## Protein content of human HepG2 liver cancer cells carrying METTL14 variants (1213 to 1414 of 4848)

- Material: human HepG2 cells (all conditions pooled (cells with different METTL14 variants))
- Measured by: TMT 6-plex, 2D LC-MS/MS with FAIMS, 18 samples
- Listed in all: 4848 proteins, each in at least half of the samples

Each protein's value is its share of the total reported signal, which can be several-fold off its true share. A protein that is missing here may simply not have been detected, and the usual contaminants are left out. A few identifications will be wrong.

rank	gene_name	name	amount (ppm)
1213	ACAA1	3-ketoacyl-CoA thiolase, peroxisomal	92
1214	SBDS	Ribosome maturation protein SBDS	92
1215	CORO1B	Coronin-1B	92
1216	PPP5C	Serine/threonine-protein phosphatase 5	92
1217	RPS29	Small ribosomal subunit protein uS14	92
1218	FAM114A1	Protein NOXP20	91
1219	NUP160	Nuclear pore complex protein Nup160	91
1220	AMPD2	AMP deaminase 2	90
1221	NAE1	NEDD8-activating enzyme E1 regulatory subunit	90
1222	ATP5PF	ATP synthase peripheral stalk subunit F6, mitochondrial	90
1223	ATL2	Atlastin-2	90
1224	NUP155	Nuclear pore complex protein Nup155	90
1225	HECTD1	E3 ubiquitin-protein ligase HECTD1	90
1226	ENO3	Beta-enolase	90
1227	CASP3	Caspase-3	90
1228	PCCB	Propionyl-CoA carboxylase beta chain, mitochondrial	90
1229	PTK7	Inactive tyrosine-protein kinase 7	90
1230	ERH	Enhancer of rudimentary homolog	90
1231	USP10	Ubiquitin carboxyl-terminal hydrolase 10	90
1232	UCHL3	Ubiquitin carboxyl-terminal hydrolase isozyme L3	90
1233	HGS	Hepatocyte growth factor-regulated tyrosine kinase substrate	90
1234	HMOX2	Heme oxygenase 2	89
1235	PON2	Serum paraoxonase/arylesterase 2	89
1236	SSBP1	Single-stranded DNA-binding protein, mitochondrial	89
1237	STOML2	Stomatin-like protein 2, mitochondrial	89
1238	SUPT6H	Transcription elongation factor SPT6	89
1239	NCSTN	Nicastrin	89
1240	CHERP	Calcium homeostasis endoplasmic reticulum protein	88
1241	PITPNB	Phosphatidylinositol transfer protein beta isoform	88
1242	MRPL12	Large ribosomal subunit protein bL12m	88
1243	POLDIP2	Polymerase delta-interacting protein 2	88
1244	DUT	Deoxyuridine 5'-triphosphate nucleotidohydrolase, mitochondrial	88
1245	EIF4A2	Eukaryotic initiation factor 4A-II	88
1246	RNF114	E3 ubiquitin-protein ligase RNF114	88
1247	BZW2	eIF5-mimic protein 1	88
1248	AHCYL1	S-adenosylhomocysteine hydrolase-like protein 1	88
1249	ATXN2L	Ataxin-2-like protein	87
1250	SNX12	Sorting nexin-12	87
1251	EHD1	EH domain-containing protein 1	87
1252	POFUT1	GDP-fucose protein O-fucosyltransferase 1	87
1253	U2AF2	Splicing factor U2AF 65 kDa subunit	87
1254	GOLGB1	Golgin subfamily B member 1	87
1255	UBE2M	NEDD8-conjugating enzyme Ubc12	87
1256	PTPA	Serine/threonine-protein phosphatase 2A activator	87
1257	PPT1	Palmitoyl-protein thioesterase 1	87
1258	NRDC	Nardilysin	86
1259	DHRS4	Dehydrogenase/reductase SDR family member 4	86
1260	SARS2	Serine--tRNA ligase, mitochondrial	86
1261	SLC7A5	Large neutral amino acids transporter small subunit 1	86
1262	RPS14	Small ribosomal subunit protein uS11	86
1263	DDX21	Nucleolar RNA helicase 2	85
1264	ATP6V1C1	V-type proton ATPase subunit C 1	85
1265	CPLX2	Complexin-2	85
1266	DARS2	Aspartate--tRNA ligase, mitochondrial	85
1267	MGST1	Microsomal glutathione S-transferase 1	85
1268	ZRANB2	Zinc finger Ran-binding domain-containing protein 2	85
1269	PUS7	Pseudouridylate synthase 7 homolog	85
1270	MAP2K3	Dual specificity mitogen-activated protein kinase kinase 3	85
1271	STAU1	Double-stranded RNA-binding protein Staufen homolog 1	85
1272	FXR1	RNA-binding protein FXR1	84
1273	MTHFD1L	Monofunctional C1-tetrahydrofolate synthase, mitochondrial	84
1274	ASL	Argininosuccinate lyase	84
1275	COX5A	Cytochrome c oxidase subunit 5A, mitochondrial	84
1276	LARS2	Leucine--tRNA ligase, mitochondrial	84
1277	BCCIP	BRCA2 and CDKN1A-interacting protein	84
1278	PCM1	Pericentriolar material 1 protein	83
1279	TUBG1/TUBG2	Tubulin gamma-1 chain	83
1280	RPS15	Small ribosomal subunit protein uS19	83
1281	EFHD2	EF-hand domain-containing protein D2	83
1282	FERMT2	Fermitin family homolog 2	83
1283	DERA	Deoxyribose-phosphate aldolase	83
1284	ITPA	Inosine triphosphate pyrophosphatase	83
1285	PLCG1	1-phosphatidylinositol 4,5-bisphosphate phosphodiesterase gamma-1	83
1286	PFDN6	Prefoldin subunit 6	83
1287	GCSH	Glycine cleavage system H protein, mitochondrial	83
1288	TACO1	Translational activator of cytochrome c oxidase 1	83
1289	PPP1CB	Serine/threonine-protein phosphatase PP1-beta catalytic subunit	83
1290	HDGFL2	Hepatoma-derived growth factor-related protein 2	82
1291	GALNT2	Polypeptide N-acetylgalactosaminyltransferase 2	82
1292	TRIM47	E3 ubiquitin-protein ligase TRIM47	82
1293	NIF3L1	NIF3-like protein 1	82
1294	CRK	Adapter molecule crk	82
1295	SNAP23	Synaptosomal-associated protein 23	81
1296	LAMB2	Laminin subunit beta-2	81
1297	EWSR1	RNA-binding protein EWS	81
1298	OXSR1	Serine/threonine-protein kinase OSR1	81
1299	TBC1D4	TBC1 domain family member 4	80
1300	DCPS	m7GpppX diphosphatase	80
1301	RAB1B	Ras-related protein Rab-1B	80
1302	TJP1	Tight junction protein 1	80
1303	ZPR1	Zinc finger protein ZPR1	80
1304	VAMP3/VAMP2	Vesicle-associated membrane protein 3	80
1305	SLC38A2	Sodium-coupled neutral amino acid symporter 2	80
1306	FBXO22	F-box only protein 22	80
1307	SUPT5H	Transcription elongation factor SPT5	80
1308	LAMP1	Lysosome-associated membrane glycoprotein 1	80
1309	ITPR2	Inositol 1,4,5-trisphosphate-gated calcium channel ITPR2	79
1310	ARPC5	Actin-related protein 2/3 complex subunit 5	79
1311	CD2AP	CD2-associated protein	79
1312	RAB8A	Ras-related protein Rab-8A	79
1313	ASGR2	Asialoglycoprotein receptor 2	79
1314	CLPX	ATP-dependent clpX-like chaperone, mitochondrial	79
1315	NDUFA4	Cytochrome c oxidase subunit NDUFA4	78
1316	NCBP1	Nuclear cap-binding protein subunit 1	78
1317	TIMM50	Mitochondrial import inner membrane translocase subunit TIM50	78
1318	CFAP20	Cilia- and flagella-associated protein 20	78
1319	TMED9	Transmembrane emp24 domain-containing protein 9	78
1320	MRPL16	Large ribosomal subunit protein uL16m	78
1321	GGCT	Gamma-glutamylcyclotransferase	78
1322	FAHD1	Oxaloacetate tautomerase FAHD1, mitochondrial	78
1323	CUTA	Protein CutA	78
1324	ZMPSTE24	CAAX prenyl protease 1 homolog	77
1325	AGL	Glycogen debranching enzyme	77
1326	BDH2	Dehydrogenase/reductase SDR family member 6	77
1327	PFN2	Profilin-2	77
1328	MRPS22	Small ribosomal subunit protein mS22	77
1329	QSOX2	Sulfhydryl oxidase 2	77
1330	SNRNP70	U1 small nuclear ribonucleoprotein 70 kDa	77
1331	TSFM	Elongation factor Ts, mitochondrial	77
1332	ARID3A	AT-rich interactive domain-containing protein 3A	77
1333	GLRX	Glutaredoxin-1	77
1334	GCA	Grancalcin	77
1335	DNAJB11	DnaJ homolog subfamily B member 11	77
1336	CTSH	Pro-cathepsin H	76
1337	ALYREF	THO complex subunit 4	76
1338	PFDN2	Prefoldin subunit 2	76
1339	RAB32	Ras-related protein Rab-32	76
1340	DHFR	Dihydrofolate reductase	76
1341	RAVER1	Ribonucleoprotein PTB-binding 1	76
1342	CTNNBL1	Beta-catenin-like protein 1	76
1343	TBC1D13	TBC1 domain family member 13	76
1344	MRPS5	Small ribosomal subunit protein uS5m	76
1345	CTBP1	C-terminal-binding protein 1	75
1346	AGFG1	Arf-GAP domain and FG repeat-containing protein 1	75
1347	SYAP1	Synapse-associated protein 1	75
1348	PSPC1	Paraspeckle component 1	75
1349	NT5C2	Cytosolic purine 5'-nucleotidase	75
1350	BUB3	Mitotic checkpoint protein BUB3	75
1351	SCRIB	Protein scribble homolog	75
1352	ACTR1A	Alpha-centractin	75
1353	ACIN1	Apoptotic chromatin condensation inducer in the nucleus	75
1354	OSBP	Oxysterol-binding protein 1	75
1355	SART1	U4/U6.U5 tri-snRNP-associated protein 1	75
1356	ALDH16A1	Aldehyde dehydrogenase family 16 member A1	75
1357	RBM4/RBM4B	RNA-binding protein 4	75
1358	PPA2	Inorganic pyrophosphatase 2, mitochondrial	74
1359	PLXNB2	Plexin-B2	74
1360	ATP5F1D	ATP synthase F(1) complex subunit delta, mitochondrial	74
1361	UBFD1	Ubiquitin domain-containing protein UBFD1	74
1362	GPS1	COP9 signalosome complex subunit 1	74
1363	BTF3	Transcription factor BTF3	74
1364	BHMT	Betaine--homocysteine S-methyltransferase 1	74
1365	SNRPG/SNRPGP15	Small nuclear ribonucleoprotein G	74
1366	AGXT	Alanine--glyoxylate aminotransferase	74
1367	C11orf54	Ester hydrolase C11orf54	74
1368	F11R	Junctional adhesion molecule A	74
1369	SYNGR2	Synaptogyrin-2	74
1370	SH3GLB1	Endophilin-B1	74
1371	RAB21	Ras-related protein Rab-21	74
1372	CIAPIN1	Anamorsin	74
1373	FLII	Protein flightless-1 homolog	73
1374	PBDC1	Protein PBDC1	73
1375	PRPS2	Ribose-phosphate pyrophosphokinase 2	73
1376	FAHD2A/FAHD2B	Oxaloacetate tautomerase FAHD2A, mitochondrial	73
1377	MAPRE2	Microtubule-associated protein RP/EB family member 2	73
1378	ANO6	Anoctamin-6	73
1379	FKBP9	Peptidyl-prolyl cis-trans isomerase FKBP9	73
1380	PPIL4	Peptidyl-prolyl cis-trans isomerase-like 4	72
1381	ITGA6	Integrin alpha-6	72
1382	DNAJC9	DnaJ homolog subfamily C member 9	72
1383	RAB3GAP2	Rab3 GTPase-activating protein non-catalytic subunit	72
1384	SRRM2	Serine/arginine repetitive matrix protein 2	72
1385	ASPSCR1	Tether containing UBX domain for GLUT4	72
1386	DBNL	Drebrin-like protein	72
1387	PTPN1	Tyrosine-protein phosphatase non-receptor type 1	71
1388	HPCAL1/HPCA	Hippocalcin-like protein 1	71
1389	AIFM2	Ferroptosis suppressor protein 1	71
1390	MRPL13	Large ribosomal subunit protein uL13m	71
1391	COTL1	Coactosin-like protein	71
1392	PTGR1	Prostaglandin reductase 1	70
1393	NFU1	NFU1 iron-sulfur cluster scaffold homolog, mitochondrial	70
1394	GNB2/GNB4	Guanine nucleotide-binding protein G(I)/G(S)/G(T) subunit beta-2	70
1395	PDAP1	28 kDa heat- and acid-stable phosphoprotein	70
1396	TM9SF1	Transmembrane 9 superfamily member 1	70
1397	TMED4	Transmembrane emp24 domain-containing protein 4	70
1398	LSM6	U6 snRNA-associated Sm-like protein LSm6	70
1399	UBE2Z	Ubiquitin-conjugating enzyme E2 Z	70
1400	S100A6	Protein S100-A6	69
1401	DDC	Aromatic-L-amino-acid decarboxylase	69
1402	XAB2	Pre-mRNA-splicing factor SYF1	69
1403	PRKCA	Protein kinase C alpha type	69
1404	COPS5	COP9 signalosome complex subunit 5	69
1405	COG7	Conserved oligomeric Golgi complex subunit 7	69
1406	NCEH1	Neutral cholesterol ester hydrolase 1	69
1407	TNS3	Tensin-3	69
1408	CDK11B/CDK11A	Cyclin-dependent kinase 11B	69
1409	TWF1	Twinfilin-1	69
1410	ZYX	Zyxin	69
1411	PRPF19	Pre-mRNA-processing factor 19	69
1412	CALD1	Caldesmon	68
1413	XYLB	Xylulose kinase	68
1414	HSPBP1	Hsp70-binding protein 1	68